Candida albicans AMO1 – Amine oxidase

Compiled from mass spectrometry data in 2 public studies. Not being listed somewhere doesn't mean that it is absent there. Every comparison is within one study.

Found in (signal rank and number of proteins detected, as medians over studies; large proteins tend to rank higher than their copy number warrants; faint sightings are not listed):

• cultured cells | #1700 of 3300 (1 study)

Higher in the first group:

• Candida albicans cells; 15 min copper stress vs before copper, wild type: 2× (n=3)

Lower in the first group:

• Candida albicans SC5314 cells; YNB-NAG vs YNB minimal medium: 2.1× (n=4)
• Candida albicans SC5314 cells; Spider medium vs YNB minimal medium: 2.8× (n=4)